Neural cell adhesion molecule L1.1 (nadl1.1), Danio rerio

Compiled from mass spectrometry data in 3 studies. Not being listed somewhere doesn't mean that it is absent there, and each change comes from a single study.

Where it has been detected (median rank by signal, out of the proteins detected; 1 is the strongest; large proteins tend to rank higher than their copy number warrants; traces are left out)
• embryo — no. 3800 of 7700 (1 study)
• atrium — no. 3200 of 5300 (1 study)
• larval trunk — no. 4000 of 6800 (1 study)